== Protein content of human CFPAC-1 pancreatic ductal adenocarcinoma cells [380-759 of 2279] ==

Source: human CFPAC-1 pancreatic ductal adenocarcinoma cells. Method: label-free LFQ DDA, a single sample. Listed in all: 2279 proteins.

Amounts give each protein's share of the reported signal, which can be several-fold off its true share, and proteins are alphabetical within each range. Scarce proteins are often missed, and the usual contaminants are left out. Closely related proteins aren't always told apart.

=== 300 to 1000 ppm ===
Complex I assembly factor ACAD9, mitochondrial (ACAD9) [Q9H845]; Cytoplasmic aconitate hydratase (ACO1) [P21399]; Fatty acid CoA ligase Acsl3 (ACSL3) [O95573]; Actin-related protein 2 (ACTR2) [P61160]; Actin-related protein 3 (ACTR3) [P61158]; Alcohol dehydrogenase class-3 (ADH5) [P11766]; Adenosine kinase (ADK) [P55263]; AP-1 complex subunit beta-1 (AP1B1) [Q10567]; ATP synthase peripheral stalk subunit OSCP, mitochondrial (ATP5PO) [P48047]; Calcyclin-binding protein (CACYBP) [Q9HB71]; Calpain-1 catalytic subunit (CAPN1) [P07384]; Cell division control protein 42 homolog (CDC42) [P60953]; Coatomer subunit gamma-1 (COPG1) [Q9Y678]; Coronin-1C (CORO1C) [Q9ULV4]; Citrate synthase, mitochondrial (CS) [O75390]; Cysteine and glycine-rich protein 1 (CSRP1) [P21291]; Cathepsin B (CTSB) [P07858]; DNA damage-binding protein 1 (DDB1) [Q16531]; ATP-dependent RNA helicase DDX3X (DDX3X/DDX3Y) [O00571]; Protein diaphanous homolog 1 (DIAPH1) [O60610]; Dihydrolipoyl dehydrogenase, mitochondrial (DLD) [P09622]; Scavenger receptor cysteine-rich domain-containing protein DMBT1 (DMBT1) [Q9UGM3]; Dihydropyrimidinase-related protein 2 (DPYSL2) [Q16555]; Dihydropyrimidinase-related protein 3 (DPYSL3) [Q14195]; Desmoglein-2 (DSG2) [Q14126]; Desmoplakin (DSP) [P15924].
Eukaryotic translation initiation factor 2 subunit 2 (EIF2S2) [P20042]; Eukaryotic translation initiation factor 3 subunit B (EIF3B) [P55884]; Eukaryotic translation initiation factor 3 subunit C (EIF3C/EIF3CL) [Q99613]; Eukaryotic translation initiation factor 4H (EIF4H) [Q15056]; Eukaryotic translation initiation factor 6 (EIF6) [P56537]; Enhancer of rudimentary homolog (ERH) [P84090]; Endoplasmic reticulum resident protein 29 (ERP29) [P30040]; Electron transfer flavoprotein subunit alpha, mitochondrial (ETFA) [P13804]; Electron transfer flavoprotein subunit beta (ETFB) [P38117]; Fatty acid-binding protein 5 (FABP5) [Q01469]; IgGFc-binding protein (FCGBP) [Q9Y6R7]; Four and a half LIM domains protein 2 (FHL2) [Q14192]; RNA-binding protein FUS (FUS) [P35637]; Stalled ribosome sensor GCN1 (GCN1) [Q92616]; Guanine nucleotide-binding protein G(I)/G(S)/G(T) subunit beta-1 (GNB1) [P62873]; Aspartate aminotransferase, cytoplasmic (GOT1) [P17174]; Glutathione reductase, mitochondrial (GSR) [P00390]; Histone H1.2 (H1-2) [P16403]; Histone H2A.V (H2AZ2/H2AZ1) [Q71UI9]; Histone H2B type 1-O (H2BC17/H2BC26/H2BC21/…) [P23527]; Trifunctional enzyme subunit beta, mitochondrial (HADHB) [P55084]; High mobility group protein B2 (HMGB2) [P26583]; Heterogeneous nuclear ribonucleoprotein A/B (HNRNPAB) [Q99729]; Heterogeneous nuclear ribonucleoprotein R (HNRNPR) [O43390]; MICOS complex subunit MIC60 (IMMT) [Q16891]; Inverted formin-2 (INF2) [Q27J81].
Integrin alpha-6 (ITGA6) [P23229]; Far upstream element-binding protein 2 (KHSRP) [Q92945]; Laminin subunit gamma-2 (LAMC2) [Q13753]; Cytosol aminopeptidase (LAP3) [P28838]; Galectin-3-binding protein (LGALS3BP) [Q08380]; LIM domain and actin-binding protein 1 (LIMA1) [Q9UHB6]; Protein ERGIC-53 (LMAN1) [P49257]; Vesicular integral-membrane protein VIP36 (LMAN2) [Q12907]; Core histone macro-H2A.1 (MACROH2A1) [O75367]; Microtubule-associated protein RP/EB family member 1 (MAPRE1) [Q15691]; Myristoylated alanine-rich C-kinase substrate (MARCKS) [P29966]; Nascent polypeptide-associated complex subunit alpha, muscle-specific form (NACA) [E9PAV3]; N-acetylneuraminate-9-phosphate synthase (NANS) [Q9NR45]; NSFL1 cofactor p47 (NSFL1C) [Q9UNZ2]; Nuclear mitotic apparatus protein 1 (NUMA1) [Q14980]; Nuclear transport factor 2 (NUTF2) [P61970]; Ubiquitin thioesterase OTUB1 (OTUB1) [Q96FW1]; Programmed cell death 6-interacting protein (PDCD6IP) [Q8WUM4]; Pyridoxal kinase (PDXK) [O00764]; Prohibitin-2 (PHB2) [Q99623]; Purine nucleoside phosphorylase (PNP) [P00491]; Proteasome subunit alpha type-3 (PSMA3) [P25788]; Proteasome subunit alpha type-4 (PSMA4) [P25789]; 26S proteasome regulatory subunit 7 (PSMC2) [P35998]; 26S proteasome regulatory subunit 6A (PSMC3) [P17980]; 26S proteasome regulatory subunit 8 (PSMC5) [P62195].
26S proteasome non-ATPase regulatory subunit 1 (PSMD1) [Q99460]; 26S proteasome non-ATPase regulatory subunit 11 (PSMD11) [O00231]; Ras-related protein Rab-11B (RAB11B/RAB11A) [Q15907]; Ras-related protein Rab-7a (RAB7A) [P51149]; Ras-related C3 botulinum toxin substrate 1 (RAC1/RAC3) [P63000]; Aminopeptidase B (RNPEP) [Q9H4A4]; Large ribosomal subunit protein uL5 (RPL11) [P62913]; Large ribosomal subunit protein eL21 (RPL21) [P46778]; Large ribosomal subunit protein uL15 (RPL27A) [P46776]; Large ribosomal subunit protein eL30 (RPL30) [P62888]; Large ribosomal subunit protein eL31 (RPL31) [P62899]; Large ribosomal subunit protein uL2 (RPL8) [P62917]; Large ribosomal subunit protein P1 (RPLP1) [P05386]; Small ribosomal subunit protein eS21 (RPS21) [P63220]; Small ribosomal subunit protein eS25 (RPS25) [P62851]; Small ribosomal subunit protein eS27 (RPS27) [P42677]; RuvB-like 2 (RUVBL2) [Q9Y230]; Protein S100-A16 (S100A16) [Q96FQ6]; Sterol carrier protein 2 (SCP2) [P22307]; Septin-2 (SEPTIN2) [Q15019]; Septin-7 (SEPTIN7) [Q16181]; Serpin B6 (SERPINB6) [P35237]; Splicing factor 3B subunit 2 (SF3B2) [Q13435]; 14-3-3 protein sigma (SFN) [P31947]; Serine hydroxymethyltransferase, mitochondrial (SHMT2) [P34897]; Solute carrier family 25 member 3 (SLC25A3) [Q00325].
Small nuclear ribonucleoprotein Sm D2 (SNRPD2) [P62316]; Serine/arginine-rich splicing factor 3 (SRSF3) [P84103]; Lupus La protein (SSB) [P05455]; FACT complex subunit SPT16 (SUPT16H) [Q9Y5B9]; Threonine--tRNA ligase 1, cytoplasmic (TARS1) [P26639]; Tight junction protein 1 (TJP1) [Q07157]; Lamina-associated polypeptide 2, isoform alpha (TMPO) [P42166]; E3 ubiquitin/ISG15 ligase TRIM25 (TRIM25) [Q14258]; Transcription intermediary factor 1-beta (TRIM28) [Q13263]; Tubulin alpha-1C chain (TUBA1C) [Q9BQE3]; Ubiquitin-conjugating enzyme E2 N (UBE2N) [P61088]; Vacuolar protein sorting-associated protein 35 (VPS35) [Q96QK1]; 14-3-3 protein eta (YWHAH) [Q04917].

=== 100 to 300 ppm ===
Alpha-centractin (ACTR1A) [P61163]; Disintegrin and metalloproteinase domain-containing protein 9 (ADAM9) [Q13443]; Protein AHNAK2 (AHNAK2) [Q8IVF2]; Activator of 90 kDa heat shock protein ATPase homolog 1 (AHSA1) [O95433]; Aminoacyl tRNA synthase complex-interacting multifunctional protein 1 (AIMP1) [Q12904]; Aldo-keto reductase family 1 member A1 (AKR1A1) [P14550]; Alpha-aminoadipic semialdehyde dehydrogenase (ALDH7A1) [P49419]; 4-trimethylaminobutyraldehyde dehydrogenase (ALDH9A1) [P49189]; Acidic leucine-rich nuclear phosphoprotein 32 family member B (ANP32B) [Q92688]; Annexin A7 (ANXA7) [P20073]; AP-2 complex subunit beta (AP2B1) [P63010]; Adipocyte plasma membrane-associated protein (APMAP) [Q9HDC9]; Adenine phosphoribosyltransferase (APRT) [P07741]; ADP-ribosylation factor 4 (ARF4) [P18085]; Rho GTPase-activating protein 1 (ARHGAP1) [Q07960]; Actin-related protein 2/3 complex subunit 1B (ARPC1B) [O15143]; Actin-related protein 2/3 complex subunit 2 (ARPC2) [O15144]; Actin-related protein 2/3 complex subunit 3 (ARPC3) [O15145]; Actin-related protein 2/3 complex subunit 5 (ARPC5) [O15511]; ATP synthase F(1) complex subunit gamma, mitochondrial (ATP5F1C) [P36542]; ATP synthase peripheral stalk subunit b, mitochondrial (ATP5PB) [P24539]; ATP synthase peripheral stalk subunit F6, mitochondrial (ATP5PF) [P18859]; Barrier-to-autointegration factor (BANF1) [O75531]; B-cell receptor-associated protein 31 (BCAP31) [P51572]; Branched-chain-amino-acid aminotransferase, cytosolic (BCAT1) [P54687].
BolA-like protein 2 (BOLA2) [Q9H3K6]; Complement C3 (C3) [P01024]; Multifunctional protein CAD (CAD) [P27708]; Chromobox protein homolog 3 (CBX3) [Q13185]; CD2-associated protein (CD2AP) [Q9Y5K6]; CD44 antigen (CD44) [P16070]; Complement decay-accelerating factor (CD55) [P08174]; CD59 glycoprotein (CD59) [P13987]; HLA class II histocompatibility antigen gamma chain (CD74) [P04233]; Charged multivesicular body protein 4b (CHMP4B) [Q9H444]; Chloride intracellular channel protein 4 (CLIC4) [Q9Y696]; Clathrin light chain A (CLTA) [P09496]; CCHC-type zinc finger nucleic acid binding protein (CNBP) [P62633]; Cytosolic non-specific dipeptidase (CNDP2) [Q96KP4]; Protein canopy homolog 2 (CNPY2) [Q9Y2B0]; Catechol O-methyltransferase (COMT) [P21964]; Coronin-1B (CORO1B) [Q9BR76]; Cytochrome c oxidase subunit 4 isoform 1, mitochondrial (COX4I1) [P13073]; Cytochrome c oxidase subunit 5B, mitochondrial (COX5B) [P10606]; Catenin beta-1 (CTNNB1) [P35222]; NADH-cytochrome b5 reductase 3 (CYB5R3) [P00387]; Drebrin (DBN1) [Q16643]; Dynactin subunit 2 (DCTN2) [Q13561]; Dolichyl-diphosphooligosaccharide--protein glycosyltransferase 48 kDa subunit (DDOST) [P39656]; D-dopachrome decarboxylase (DDT/DDTL) [P30046].
Probable ATP-dependent RNA helicase DDX17 (DDX17) [Q92841]; Probable ATP-dependent RNA helicase DDX6 (DDX6) [P26196]; 2,4-dienoyl-CoA reductase [(3E)-enoyl-CoA-producing], mitochondrial (DECR1) [Q16698]; Protein DEK (DEK) [P35659]; ATP-dependent RNA helicase DHX15 (DHX15) [O43143]; Dihydrolipoyllysine-residue succinyltransferase component of 2-oxoglutarate dehydrogenase complex, mitochondrial (DLST) [P36957]; DnaJ homolog subfamily B member 11 (DNAJB11) [Q9UBS4]; Dynein light chain 1, cytoplasmic (DYNLL1) [P63167]; Delta(3,5)-Delta(2,4)-dienoyl-CoA isomerase, mitochondrial (ECH1) [Q13011]; Elongation factor 1-alpha 2 (EEF1A2) [Q05639]; EF-hand domain-containing protein D2 (EFHD2) [Q96C19]; 116 kDa U5 small nuclear ribonucleoprotein component (EFTUD2) [Q15029]; Eukaryotic translation initiation factor 2A (EIF2A) [Q9BY44]; Eukaryotic translation initiation factor 3 subunit D (EIF3D) [O15371]; Eukaryotic translation initiation factor 3 subunit E (EIF3E) [P60228]; Eukaryotic translation initiation factor 3 subunit I (EIF3I) [Q13347]; Eukaryotic translation initiation factor 3 subunit L (EIF3L) [Q9Y262]; Eukaryotic translation initiation factor 5 (EIF5) [P55010]; Eukaryotic translation initiation factor 5B (EIF5B) [O60841]; Elongin-B (ELOB) [Q15370]; Echinoderm microtubule-associated protein-like 4 (EML4) [Q9HC35]; Epithelial cell adhesion molecule (EPCAM) [P16422]; Epoxide hydrolase 1 (EPHX1) [P07099]; Endoplasmic reticulum aminopeptidase 1 (ERAP1) [Q9NZ08]; Erlin-2 (ERLIN2) [O94905].
Endoplasmic reticulum resident protein 44 (ERP44) [Q9BS26]; Protein FAM3C (FAM3C) [Q92520]; Phenylalanine--tRNA ligase beta subunit (FARSB) [Q9NSD9]; Ubiquitin-like FUBI-ribosomal protein eS30 fusion protein (FAU) [P62861]; Fumarate hydratase, mitochondrial (FH) [P07954]; Polypeptide N-acetylgalactosaminyltransferase 2 (GALNT2) [Q10471]; Glycine--tRNA ligase (GARS1) [P41250]; Glutaredoxin-1 (GLRX) [P35754]; Glutaredoxin-3 (GLRX3) [O76003]; GMP synthase [glutamine-hydrolyzing] (GMPS) [P49915]; Guanine nucleotide-binding protein G(i) subunit alpha-2 (GNAI2) [P04899]; Gelsolin (GSN) [P06396]; Eukaryotic peptide chain release factor GTP-binding subunit ERF3A (GSPT1) [P15170]; Glutathione synthetase (GSS) [P48637]; Glutathione S-transferase Mu 3 (GSTM3) [P21266]; Histone H1.5 (H1-5) [P16401]; Hexokinase-1 (HK1) [P19367]; HLA class I histocompatibility antigen, C alpha chain (HLA-C) [P10321]; Heterogeneous nuclear ribonucleoprotein H3 (HNRNPH3) [P31942]; Hypoxanthine-guanine phosphoribosyltransferase (HPRT1) [P00492]; 3-hydroxyacyl-CoA dehydrogenase type-2 (HSD17B10) [Q99714]; Putative heat shock protein HSP 90-beta 2 (HSP90AB2P) [Q58FF8]; Basement membrane-specific heparan sulfate proteoglycan core protein (HSPG2) [P98160]; E3 ubiquitin-protein ligase HUWE1 (HUWE1) [Q7Z6Z7]; Isoleucine--tRNA ligase, cytoplasmic (IARS1) [P41252].
Isopentenyl-diphosphate Delta-isomerase 1 (IDI1) [Q13907]; Insulin-like growth factor 2 mRNA-binding protein 3 (IGF2BP3) [O00425]; Interleukin enhancer-binding factor 2 (ILF2) [Q12905]; Inositol polyphosphate 4-phosphatase type II (INPP4B) [O15327]; Importin-5 (IPO5) [O00410]; Integrin alpha-3 (ITGA3) [P26006]; Inositol 1,4,5-trisphosphate-gated calcium channel ITPR3 (ITPR3) [Q14573]; Jupiter microtubule associated homolog 1 (JPT1) [Q9UK76]; Lysine--tRNA ligase (KARS1) [Q15046]; KH domain-containing, RNA-binding, signal transduction-associated protein 1 (KHDRBS1) [Q07666]; Kynureninase (KYNU) [Q16719]; Laminin subunit beta-3 (LAMB3) [Q13751]; Leucine--tRNA ligase, cytoplasmic (LARS1) [Q9P2J5]; Lamin-B2 (LMNB2) [Q03252]; LIM domain only protein 7 (LMO7) [Q8WWI1]; Leucine-rich repeat flightless-interacting protein 1 (LRRFIP1) [Q32MZ4]; Putative RNA-binding protein Luc7-like 2 (LUC7L2) [Q9Y383]; Microtubule-actin cross-linking factor 1, isoforms 1/2/3/4/5 (MACF1) [Q9UPN3]; Mesencephalic astrocyte-derived neurotrophic factor (MANF) [P55145]; Microtubule-associated protein 1B (MAP1B) [P46821]; Dual specificity mitogen-activated protein kinase kinase 1 (MAP2K1) [Q02750]; Microtubule-associated protein 4 (MAP4) [P27816]; Methionine--tRNA ligase, cytoplasmic (MARS1) [P56192]; Malectin (MLEC) [Q14165]; Mitochondrial carrier homolog 2 (MTCH2) [Q9Y6C9].
Myotrophin (MTPN) [P58546]; Mucin-1 (MUC1) [P15941]; Myosin light chain 1/3, skeletal muscle isoform (MYL1/MYL3) [P05976]; Unconventional myosin-Ib (MYO1B) [O43795]; Nucleosome assembly protein 1-like 1 (NAP1L1) [P55209]; Asparagine--tRNA ligase, cytoplasmic (NARS1) [O43776]; Neutral cholesterol ester hydrolase 1 (NCEH1) [Q6PIU2]; Normal mucosa of esophagus-specific gene 1 protein (NMES1) [Q9C002]; Nuclear migration protein nudC (NUDC) [Q9Y266]; ADP-sugar pyrophosphatase (NUDT5) [Q9UKK9]; OCIA domain-containing protein 2 (OCIAD2) [Q56VL3]; Prolyl 4-hydroxylase subunit alpha-1 (P4HA1) [P13674]; Protein kinase C and casein kinase substrate in neurons protein 2 (PACSIN2) [Q9UNF0]; Serine/threonine-protein kinase PAK 2 (PAK2) [Q13177]; Poly [ADP-ribose] polymerase 1 (PARP1) [P09874]; PDZ and LIM domain protein 7 (PDLIM7) [Q9NR12]; Profilin-2 (PFN2) [P35080]; 6-phosphogluconolactonase (PGLS) [O95336]; Phosphatidylinositol-binding clathrin assembly protein (PICALM) [Q13492]; Protein PML (PML) [P29590]; Inorganic pyrophosphatase 2, mitochondrial (PPA2) [Q9H2U2]; Periplakin (PPL) [O60437]; Serine/threonine-protein phosphatase 2A catalytic subunit alpha isoform (PPP2CA) [P67775]; Peroxiredoxin-2 (PRDX2) [P32119]; Peroxiredoxin-4 (PRDX4) [Q13162].
Protein kinase C alpha type (PRKCA) [P17252]; Pre-mRNA-processing factor 19 (PRPF19) [Q9UMS4]; Pre-mRNA-processing-splicing factor 8 (PRPF8) [Q6P2Q9]; Proteasome subunit beta type-2 (PSMB2) [P49721]; Proteasome subunit beta type-4 (PSMB4) [P28070]; 26S proteasome regulatory subunit 4 (PSMC1) [P62191]; 26S proteasome regulatory subunit 6B (PSMC4) [P43686]; 26S proteasome non-ATPase regulatory subunit 13 (PSMD13) [Q9UNM6]; 26S proteasome non-ATPase regulatory subunit 4 (PSMD4) [P55036]; Paxillin (PXN) [P49023]; Glutamine--tRNA ligase (QARS1) [P47897]; Ras-related protein Rab-1A (RAB1A) [P62820]; Ras-related protein Rab-1B (RAB1B) [Q9H0U4]; Ras-related protein Rab-2A (RAB2A/RAB2B) [P61019]; Ras-related protein Rab-5C (RAB5C) [P51148]; Ras-related protein Rab-6A (RAB6A) [P20340]; UV excision repair protein RAD23 homolog B (RAD23B) [P54727]; RNA-binding protein Raly (RALY) [Q9UKM9]; Ras-related protein Rap-1b (RAP1B/RAP1BL) [P61224]; Histone-binding protein RBBP7 (RBBP7) [Q16576]; RNA-binding protein 14 (RBM14) [Q96PK6]; Regulator of chromosome condensation (RCC1) [P18754]; Protein RCC2 (RCC2) [Q9P258]; Reticulocalbin-1 (RCN1) [Q15293]; Ribonuclease inhibitor (RNH1) [P13489].
Large ribosomal subunit protein uL13 (RPL13A/RPL13AP3) [P40429]; Large ribosomal subunit protein eL20 (RPL18A) [Q02543]; Large ribosomal subunit protein eL19 (RPL19) [P84098]; Large ribosomal subunit protein uL14 (RPL23) [P62829]; Large ribosomal subunit protein eL28 (RPL28) [P46779]; Large ribosomal subunit protein eL29 (RPL29) [P47914]; Large ribosomal subunit protein uL29 (RPL35) [P42766]; Large ribosomal subunit protein eL36 (RPL36) [Q9Y3U8]; Ribosomal protein eL42-like (RPL36AL/RPL36A) [Q969Q0]; Large ribosomal subunit protein eL38 (RPL38) [P63173]; Small ribosomal subunit protein uS19 (RPS15) [P62841]; Small ribosomal subunit protein eS17 (RPS17) [P08708]; Small ribosomal subunit protein uS12 (RPS23) [P62266]; Small ribosomal subunit protein eS24 (RPS24) [P62847]; Small ribosomal subunit protein eS26 (RPS26/RPS26P11) [P62854]; Small ribosomal subunit protein eS28 (RPS28) [P62857]; Small ribosomal subunit protein uS7 (RPS5) [P46782]; RNA-splicing ligase RtcB homolog (RTCB) [Q9Y3I0]; Protein S100-A13 (S100A13) [Q99584]; Protein S100-P (S100P) [P25815]; Secernin-1 (SCRN1) [Q12765]; Succinate dehydrogenase [ubiquinone] flavoprotein subunit, mitochondrial (SDHA) [P31040]; Vesicle-trafficking protein SEC22b (SEC22B) [O75396]; Protein transport protein Sec23A (SEC23A) [Q15436]; Protein transport protein Sec31A (SEC31A) [O94979].
Protein transport protein Sec61 subunit alpha isoform 1 (SEC61A1) [P61619]; Septin-11 (SEPTIN11) [Q9NVA2]; Serpin B9 (SERPINB9) [P50453]; Splicing factor 3A subunit 1 (SF3A1) [Q15459]; Splicing factor 3B subunit 1 (SF3B1) [O75533]; Splicing factor 3B subunit 3 (SF3B3) [Q15393]; Sideroflexin-1 (SFXN1) [Q9H9B4]; SH3 domain-binding glutamic acid-rich-like protein 3 (SH3BGRL3) [Q9H299]; Mitochondrial adenyl nucleotide antiporter SLC25A24 (SLC25A24) [Q6NUK1]; Solute carrier family 2, facilitated glucose transporter member 1 (SLC2A1) [P11166]; Spermine synthase (SMS) [P52788]; Synaptosomal-associated protein 23 (SNAP23) [O00161]; U1 small nuclear ribonucleoprotein 70 kDa (SNRNP70) [P08621]; Small nuclear ribonucleoprotein-associated proteins B and B' (SNRPB/SNRPN) [P14678]; Small nuclear ribonucleoprotein F (SNRPF) [P62306]; Sorbitol dehydrogenase (SORD) [Q00796]; SPATS2-like protein (SPATS2L) [Q9NUQ6]; Signal recognition particle 14 kDa protein (SRP14) [P37108]; Serine/arginine-rich splicing factor 2 (SRSF2) [Q01130]; Serine/arginine-rich splicing factor 7 (SRSF7) [Q16629]; Single-stranded DNA-binding protein, mitochondrial (SSBP1) [Q04837]; FACT complex subunit SSRP1 (SSRP1) [Q08945]; Hsc70-interacting protein (ST13/ST13P4/ST13P5) [P50502]; Serine-threonine kinase receptor-associated protein (STRAP) [Q9Y3F4]; Activated RNA polymerase II transcriptional coactivator p15 (SUB1) [P53999].
Small ubiquitin-related modifier 1 (SUMO1) [P63165]; Small ubiquitin-related modifier 2 (SUMO2) [P61956]; Transcription elongation factor A protein 1 (TCEA1) [P23193]; Protein TFG (TFG) [Q92734]; Thyroid hormone receptor-associated protein 3 (THRAP3) [Q9Y2W1]; Tight junction protein 2 (TJP2) [Q9UDY2]; Transmembrane emp24 domain-containing protein 10 (TMED10) [P49755]; Transmembrane emp24 domain-containing protein 9 (TMED9) [Q9BVK6]; Tropomodulin-3 (TMOD3) [Q9NYL9]; Thioredoxin-related transmembrane protein 1 (TMX1) [Q9H3N1]; Tenascin (TNC) [P24821]; Tumor necrosis factor alpha-induced protein 2 (TNFAIP2) [Q03169]; 182 kDa tankyrase-1-binding protein (TNKS1BP1) [Q9C0C2]; Mitochondrial import receptor subunit TOM70 (TOMM70) [O94826]; Tumor protein D54 (TPD52L2) [O43399]; Nucleoprotein TPR (TPR) [P12270]; Translationally-controlled tumor protein (TPT1) [P13693]; Heat shock protein 75 kDa, mitochondrial (TRAP1) [Q12931]; Translin (TSN) [Q15631]; Titin (TTN) [Q8WZ42]; Tubulin beta-3 chain (TUBB3) [Q13509]; Thioredoxin reductase 1, cytoplasmic (TXNRD1) [Q16881]; Splicing factor U2AF 65 kDa subunit (U2AF2) [P26368]; Ubiquitin-conjugating enzyme E2 L3 (UBE2L3) [P68036]; Ubiquitin-conjugating enzyme E2 variant 1 (UBE2V1) [Q13404].
UDP-glucose:glycoprotein glucosyltransferase 1 (UGGT1) [Q9NYU2]; UTP--glucose-1-phosphate uridylyltransferase (UGP2) [Q16851]; Regulator of nonsense transcripts 1 (UPF1) [Q92900]; Cytochrome b-c1 complex subunit 1, mitochondrial (UQCRC1) [P31930]; Cytochrome b-c1 complex subunit 2, mitochondrial (UQCRC2) [P22695]; General vesicular transport factor p115 (USO1) [O60763]; Synaptic vesicle membrane protein VAT-1 homolog (VAT1) [Q99536]; Non-selective voltage-gated ion channel VDAC3 (VDAC3) [Q9Y277]; Xaa-Pro aminopeptidase 1 (XPNPEP1) [Q9NQW7]; Exportin-1 (XPO1) [O14980]; Tyrosine--tRNA ligase, cytoplasmic (YARS1) [P54577]; Zinc finger protein 185 (ZNF185) [O15231]; Zyxin (ZYX) [Q15942].